## Igkv12-46 Immunoglobulin kappa variable 12-46 in Mus musculus

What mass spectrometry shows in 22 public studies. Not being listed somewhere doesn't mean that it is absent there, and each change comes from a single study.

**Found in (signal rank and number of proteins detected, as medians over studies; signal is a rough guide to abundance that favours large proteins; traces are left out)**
• blood plasma; rank 160 of 630 (6 studies, 120 to 450)
• bloodstream-form parasites (Trypanosoma brucei brucei with Mus musculus); rank 510 of 5300 (1 study)
• blood plasma (Mus musculus with Candida albicans); rank 200 of 450 (1 study)
• feces (microbial community with Mus musculus); rank 500 of 750 (1 study)
• cerebrospinal fluid; rank 940 of 2000 (2 studies, 370 to 1500)
• skin; rank 1400 of 2600 (1 study)
• thoracic aorta; rank 2700 of 7900 (1 study)
• colon; rank 3400 of 7500 (1 study)
• heart; rank 3000 of 5100 (4 studies, 2100 to 3500)
• liver; rank 3800 of 7300 (3 studies, 3100 to 4100)
• lung; rank 4600 of 7900 (1 study)
• stomach; rank 4800 of 7700 (1 study)
• intestine; rank 5300 of 8000 (1 study)

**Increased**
• high-fat diet vs regular chow diet, 6 months — aorta of Ldlr-deficient mice — quantified only in HFD 6 months (n=4)
• 12 days after Trypanosoma brucei brucei infection vs before infection, in control Black mice — blood plasma of C57BL/6 (Black) mice — 6-fold (n=3)
• 12 days after Trypanosoma brucei brucei infection vs before infection, in haptoglobin-knockout mice — blood plasma of haptoglobin-knockout mice — 16-fold (n=3)
• cerulein-induced acute pancreatitis vs sham — pancreas of mice — 2.5-fold (n=6)
• 4 weeks vs 1 week of age — spleen of C57BL/6J mice — 4.8-fold (n=10)

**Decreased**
• 4 weeks vs 1 week of age — kidney of C57BL/6J mice — 1.6-fold (n=10)